Title: Signal peptidase complex subunit 3 (SPCS3) in Homo sapiens (entries 1 to 226 of 907)

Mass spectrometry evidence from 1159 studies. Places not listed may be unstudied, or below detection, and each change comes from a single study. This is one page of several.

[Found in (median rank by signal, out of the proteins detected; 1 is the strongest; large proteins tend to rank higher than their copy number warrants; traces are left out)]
  IMR-90 cells [rank 150 of 7500 (1 study)]
  CD4+ CAR-T cells [rank 130 of 5100 (1 study)]
  stratum corneum [rank 140 of 3500 (1 study)]
  exocrine pancreas [rank 220 of 5800 (2 studies, 150 to 300)]
  iPSC-derived dopaminergic neurons [rank 300 of 8800 (1 study)]
  CD8+ CAR-T cells [rank 350 of 6400 (1 study)]
  gingival epithelial cells [rank 200 of 1100 (1 study)]
  head and neck squamous cell carcinoma tumor [rank 610 of 9200 (1 study)]
  iPSC-derived endothelial cells [rank 560 of 6700 (1 study)]
  Flp-In T-REx 293 cells [rank 630 of 8300 (1 study)]
  bronchoalveolar lavage fluid [rank 490 of 4600 (1 study)]
  NCI-H660 cells [rank 710 of 9500 (1 study)]
  hTERT-BJ-5ta fibroblasts [rank 350 of 2300 (1 study)]
  sperm [rank 430 of 3300 (8 studies, middle half 340 to 710)]
  BE(2)-C cells [rank 670 of 7400 (1 study)]
  OECM-1 cells [rank 670 of 6700 (1 study)]
  cultured cancer cells [rank 770 of 8300 (1 study)]
  neurons [rank 650 of 5800 (1 study)]
  iPSC-derived midbrain dopaminergic neurons [rank 710 of 6800 (2 studies, 600 to 810)]
  double-positive cells [rank 660 of 5800 (1 study)]
  SK-MEL-147 cells [rank 800 of 8000 (1 study)]
  HEL cells [rank 670 of 5500 (1 study)]
  limbal epithelial stem cells [rank 580 of 4100 (1 study)]
  SK-MEL-2 cells [rank 750 of 6600 (1 study)]
  bile duct [rank 630 of 4600 (1 study)]
  LP-1 cells [rank 840 of 8100 (1 study)]
  pancreatic ductal adenocarcinoma cells [rank 360 of 1400 (1 study)]
  endothelial colony forming cells [rank 880 of 8300 (1 study)]
  rectal cancer [rank 610 of 4000 (1 study)]
  RD cells [rank 860 of 7700 (2 studies, 790 to 930)]
  OV231 cells [rank 830 of 7200 (1 study)]
  lung adenocarcinoma cells [rank 740 of 5600 (3 studies, 520 to 770)]
  prostate cancer cells [rank 840 of 7100 (3 studies, 770 to 1100)]
  amniotic fluid cells [rank 520 of 2700 (1 study)]
  telencephalic organoids [rank 790 of 5900 (1 study)]
  CD8+ T cell clones [rank 550 of 2800 (1 study)]
  neural stem cells [rank 970 of 8400 (2 studies, 770 to 1200)]
  A431 cells [rank 840 of 6200 (4 studies, 450 to 1200)]
  OPM-2 cells [rank 990 of 8100 (1 study)]
  valve interstitial cells [rank 960 of 7600 (1 study)]
  cholangiocytes [rank 960 of 7500 (1 study)]
  EA.hy926 cells [rank 980 of 7900 (2 studies, 700 to 1300)]
  bone marrow plasma cells [rank 780 of 4900 (2 studies, 590 to 980)]
  monocyte-derived macrophages [rank 800 of 5000 (8 studies, middle half 700 to 1100)]
  BLM cells [rank 1000 of 7700 (1 study)]
  Merkel cell carcinoma xenograft tumor (Homo sapiens with Mus musculus) [rank 1200 of 11000 (1 study)]
  colon goblet cells [rank 940 of 6800 (1 study)]
  stem cell-derived islets [rank 780 of 4700 (1 study)]
  PEO1 cells [rank 910 of 6300 (1 study)]
  blood outgrowth endothelial cells [rank 1100 of 8300 (1 study)]
  olfactory mucosa [rank 670 of 3300 (1 study)]
  CuFi-5 cells [rank 700 of 3700 (1 study)]
  leukemic stem/progenitor cells [rank 1000 of 7800 (1 study)]
  3D bone model [rank 670 of 3300 (1 study)]
  LS174T cells [rank 900 of 6000 (1 study)]
  kidney endothelial cells [rank 1100 of 8500 (1 study)]
  cardiac fibroblasts [rank 740 of 3900 (1 study)]
  liver endothelial cells [rank 1100 of 8400 (1 study)]
  LPS141 cells [rank 960 of 6600 (1 study)]
  brain endothelial cells [rank 1100 of 8500 (1 study)]
  HMy2.C1R cells [rank 1000 of 7700 (1 study)]
  CD4+ T cells [rank 880 of 5200 (4 studies, 260 to 1300)]
  cardiac endothelial cells [rank 1100 of 8400 (1 study)]
  H1944 cells [rank 630 of 2700 (1 study)]
  placenta barrier model [rank 1000 of 7000 (1 study)]
  lung endothelial cells [rank 1100 of 8500 (1 study)]
  OMM2.3 cells [rank 710 of 3300 (1 study)]
  iPSC-derived cardioids [rank 840 of 4600 (1 study)]
  bone marrow [rank 770 of 3800 (2 studies, 740 to 810)]
  JHOC-5 cells [rank 1000 of 6900 (2 studies, 730 to 1400)]
  liver metastasis [rank 1100 of 7000 (1 study)]
  MM.1S cells [rank 950 of 5600 (8 studies, middle half 490 to 2200)]
  intermediate monocytes [rank 810 of 4100 (1 study)]
  HUVEC [rank 1000 of 6500 (5 studies, 630 to 2500)]
  pancreatic tumor [rank 1100 of 7600 (3 studies)]
  NCI-H1975 cells [rank 1100 of 7900 (1 study)]
  SaOS-2 cells [rank 950 of 5400 (2 studies, 650 to 1300)]
  jejunal enterocytes [rank 1000 of 6200 (1 study)]
  EBC-1 cells [rank 1100 of 7100 (1 study)]
  mature scar [rank 500 of 1400 (1 study)]
  transplanted colon organoids [rank 910 of 4700 (1 study)]
  MV4-11 cells [rank 1100 of 6300 (6 studies, 490 to 2000)]
  duodenum [rank 520 of 1500 (1 study)]
  distal colon [rank 540 of 1600 (1 study)]
  AC16 cells [rank 1100 of 6500 (2 studies, 990 to 1200)]
  143B cells [rank 920 of 4500 (1 study)]
  fibroblasts [rank 1000 of 5700 (6 studies, 470 to 3500)]
  H441 cells [rank 1200 of 7600 (3 studies, 790 to 1300)]
  colorectal adenoma [rank 1000 of 5200 (2 studies, 900 to 1100)]
  OVCAR-3 cells [rank 1200 of 7300 (3 studies, 910 to 2000)]
  induced hepatocytes [rank 1100 of 5900 (1 study)]
  skin tumor [rank 1100 of 6500 (1 study)]
  thoracic aorta [rank 1200 of 6800 (1 study)]
  Calu-3 cells [rank 1200 of 7400 (2 studies, 860 to 1600)]
  mobilized peripheral blood CD34+ cells [rank 1300 of 8300 (1 study)]
  OMM2.5 cells [rank 810 of 3400 (1 study)]
  exocrine pancreas parenchyma [rank 700 of 2500 (1 study)]
  monocyte-derived mature dendritic cells (Homo sapiens with Human alphaherpesvirus 2) [rank 880 of 3900 (1 study)]
  hCMEC/D3 cells [rank 1100 of 5500 (2 studies, 920 to 1200)]
  AGS cells [rank 1000 of 5300 (3 studies, 700 to 1800)]
  sputum [rank 670 of 2200 (2 studies, 580 to 760)]
  Jurkat cells [rank 1100 of 6500 (13 studies, middle half 1100 to 2500)]
  primary hepatocytes [rank 1000 of 4900 (3 studies, 890 to 1200)]
  proximal colon [rank 570 of 1600 (1 study)]
  RCC4 cells [rank 1100 of 6300 (1 study)]
  SK-N-BE(2)-C cells [rank 990 of 4700 (1 study)]
  Flp-In 293 cells [rank 1300 of 7700 (1 study)]
  22Rv1 cells [rank 1100 of 5600 (6 studies, 500 to 2400)]
  stem cell-derived cerebral organoids [rank 1100 of 5600 (1 study)]
  HEK293 Flp-In cells [rank 1300 of 8400 (1 study)]
  pancreatic islets [rank 1000 of 4700 (3 studies, 750 to 1900)]
  monocyte-derived mature dendritic cells (Homo sapiens with Human alphaherpesvirus 1) [rank 930 of 3900 (1 study)]
  T cells [rank 920 of 3700 (7 studies, 310 to 1700)]
  iPSC-derived cardiomyocyte differentiation culture [rank 990 of 4400 (1 study)]
  pluripotent stem cells [rank 1100 of 5600 (1 study)]
  SW1990 cells [rank 1300 of 7000 (1 study)]
  LGG275 astrocytoma cells [rank 1100 of 5300 (1 study)]
  colon [rank 1000 of 4400 (6 studies, 440 to 2600)]
  tumor-associated macrophages [rank 1100 of 4700 (2 studies, 840 to 1300)]
  cytotrophoblast progenitor cells [rank 840 of 2900 (1 study)]
  neuroepithelial stem cells [rank 890 of 3200 (1 study)]
  temporal artery [rank 1000 of 4200 (1 study)]
  thyroid gland [rank 990 of 4000 (3 studies, 700 to 1900)]
  chronic lymphocytic leukemia cells [rank 1000 of 4000 (2 studies, 760 to 1200)]
  LS1034 cells [rank 1400 of 7900 (1 study)]
  differentiated neural progenitor cells [rank 1200 of 5900 (1 study)]
  SNU-387 cells [rank 1300 of 6300 (2 studies, 1100 to 1400)]
  low-density neutrophils [rank 900 of 3200 (1 study)]
  HL-60 cells [rank 1200 of 5500 (4 studies, 1100 to 3000)]
  liver sinusoidal endothelial cells [rank 1300 of 6800 (1 study)]
  jejunal mucosa [rank 1300 of 6400 (1 study)]
  A2780 cells [rank 1400 of 7300 (3 studies, 1100 to 1400)]
  microglia [rank 1400 of 7200 (1 study)]
  HepG2 cells [rank 1200 of 6000 (20 studies, middle half 1100 to 1800)]
  Panc-1 cells [rank 1300 of 6600 (5 studies, 620 to 2400)]
  iPSC-derived cardiac cells [rank 1300 of 6800 (1 study)]
  ascending colon [rank 760 of 2300 (1 study)]
  monocyte-derived mature dendritic cells [rank 1000 of 3900 (1 study)]
  HAP1 cells [rank 1400 of 7100 (10 studies, middle half 970 to 2800)]
  differentiated neurons [rank 910 of 3200 (1 study)]
  Huh7 cells (Homo sapiens with Dengue virus) [rank 690 of 1800 (1 study)]
  prostate [rank 1100 of 4700 (2 studies, 570 to 1600)]
  pancreatic duct-like organoids [rank 1200 of 5200 (2 studies, 740 to 1600)]
  skin [rank 1100 of 4300 (4 studies, 610 to 1300)]
  AMO-1 cells [rank 1200 of 5300 (1 study)]
  LUHMES cells [rank 1100 of 4700 (2 studies, 980 to 1300)]
  appendix [rank 740 of 2000 (1 study)]
  placental villi (Homo sapiens with Zika virus) [rank 940 of 3200 (1 study)]
  brain organoids (Homo sapiens with Oropouche virus) [rank 1200 of 5200 (1 study)]
  iPSC-derived astrocytes [rank 1400 of 6800 (4 studies, 660 to 1900)]
  intestinal organoid monolayers (Homo sapiens with microbial community) [rank 1300 of 6300 (1 study)]
  OE19 cells [rank 950 of 3200 (1 study)]
  placental villi [rank 950 of 3200 (1 study)]
  mature monocyte-derived dendritic cells (Homo sapiens with human herpesvirus 2) [rank 1000 of 3800 (1 study)]
  HT-1080 cells [rank 1200 of 5000 (5 studies, 870 to 1600)]
  iPSC-derived macrophages [rank 1100 of 4500 (4 studies, 950 to 3100)]
  dermal fibroblasts [rank 1200 of 5300 (10 studies, middle half 1100 to 1500)]
  iPSC-derived neurons [rank 1400 of 6800 (6 studies, 1100 to 2300)]
  skin organoid epidermis [rank 1400 of 7100 (1 study)]
  brain microvascular endothelial cells [rank 1200 of 4900 (5 studies, 1000 to 1500)]
  intracellular in epithelial cells (Pseudomonas aeruginosa with Homo sapiens) [rank 1100 of 4200 (1 study)]
  prostate cancer organoids [rank 1400 of 7100 (1 study)]
  QBI-293 cells [rank 1400 of 7000 (1 study)]
  SW1463 cells [rank 1600 of 8600 (1 study)]
  Huh7 cells [rank 1500 of 7200 (11 studies, middle half 1000 to 2100)]
  glioma stem cells [rank 1500 of 7000 (3 studies, 1300 to 1900)]
  MOLM-13 cells [rank 1500 of 7600 (2 studies, 1200 to 1900)]
  vertebra [rank 1300 of 5700 (1 study)]
  THP-1 macrophages [rank 1200 of 4900 (5 studies, 710 to 2400)]
  N/TERT-1 keratinocytes [rank 1400 of 6900 (1 study)]
  neural progenitor cells [rank 1500 of 7300 (3 studies, 1000 to 2100)]
  endometrial stromal cells [rank 620 of 1300 (1 study)]
  HFF-1 cells [rank 1300 of 5400 (3 studies, 510 to 1700)]
  WM239A cells [rank 1500 of 7200 (1 study)]
  occipital artery [rank 1100 of 4200 (1 study)]
  macrophages [rank 1100 of 3600 (2 studies, 940 to 1200)]
  MCF-7 cells [rank 1200 of 4600 (28 studies, middle half 970 to 2100)]
  MNT-1 cells [rank 1300 of 5800 (2 studies, 1100 to 1600)]
  hepatocytes [rank 1100 of 3500 (7 studies, 840 to 1400)]
  TT cells [rank 1600 of 8100 (1 study)]
  SEM cells [rank 1600 of 8100 (1 study)]
  lung tumor [rank 1200 of 4700 (5 studies, 700 to 3100)]
  naive B cells [rank 1000 of 3300 (2 studies, 390 to 1700)]
  T24 cells [rank 1400 of 5700 (3 studies, 850 to 2900)]
  MelJuSo cells [rank 1300 of 5000 (2 studies, 730 to 1800)]
  MRC-5 cells [rank 1100 of 3500 (3 studies, 730 to 4000)]
  pancreatic cancer cells [rank 1400 of 5900 (2 studies, 1300 to 1400)]
  iPSC-derived cardiomyocytes [rank 1200 of 4600 (6 studies, 980 to 1700)]
  hepatic stellate cells [rank 1400 of 6400 (1 study)]
  RH36 cells [rank 1200 of 4300 (1 study)]
  H1299 cells [rank 1500 of 7300 (3 studies, 1400 to 2700)]
  CaOV3 cells [rank 1300 of 5000 (1 study)]
  articular chondrocytes [rank 1500 of 7200 (1 study)]
  myotubes [rank 1100 of 3500 (2 studies, 930 to 1200)]
  cultured adipocytes [rank 1400 of 6000 (1 study)]
  HEK293A cells [rank 1200 of 4400 (1 study)]
  neuroblastoma cells [rank 1100 of 3800 (1 study)]
  OV81.2 cells [rank 1600 of 7200 (1 study)]
  MUTZ-3 cells [rank 1200 of 4200 (1 study)]
  K562 cells [rank 1500 of 6500 (18 studies, middle half 1100 to 1800)]
  breast cell lines [rank 890 of 2300 (1 study)]
  frontal lobe [rank 1000 of 3000 (1 study)]
  liver spheroids [rank 1100 of 3700 (2 studies, 980 to 1300)]
  THP-1 cells [rank 1400 of 5500 (14 studies, middle half 1200 to 2000)]
  HSMM-C3 cells [rank 1200 of 4100 (1 study)]
  jejunal enteroids [rank 1500 of 6700 (1 study)]
  bone marrow mesenchymal stromal cells [rank 1300 of 4800 (2 studies, 440 to 2200)]
  bladder cancer cell lines [rank 1300 of 4900 (1 study)]
  granulosa cells [rank 1100 of 3400 (3 studies, 920 to 1500)]
  blood [rank 1100 of 3400 (1 study)]
  teratoma [rank 1100 of 3400 (1 study)]
  CD3+ T cells [rank 1100 of 3100 (1 study)]
  germinal vesicle oocytes [rank 1500 of 6000 (1 study)]
  monocytes [rank 1000 of 2800 (3 studies, 430 to 1600)]
  Mast97 cells [rank 1800 of 8700 (1 study)]
  HT-29 cells [rank 1600 of 7100 (6 studies, 840 to 3400)]
  HEK293 cells [rank 1500 of 6000 (45 studies, middle half 1200 to 2400)]
  colorectal tumor [rank 1400 of 5100 (4 studies, 820 to 1600)]
  umbilical vein endothelial cells [rank 1400 of 5400 (5 studies, 660 to 1800)]
  cerebral organoids [rank 1500 of 6100 (6 studies, 680 to 3100)]
  skin fibroblasts [rank 1300 of 4500 (6 studies, 450 to 4400)]
  keratinocytes [rank 1200 of 4000 (5 studies, 680 to 2100)]
  HFF-1 cells (Homo sapiens with Human betaherpesvirus 5) [rank 1400 of 5100 (1 study)]
  HCT-15 cells [rank 1500 of 5900 (2 studies, 920 to 2100)]
  induced pluripotent stem cells [rank 1700 of 7300 (16 studies, middle half 1400 to 2200)]
  1411H cells [rank 890 of 2100 (1 study)]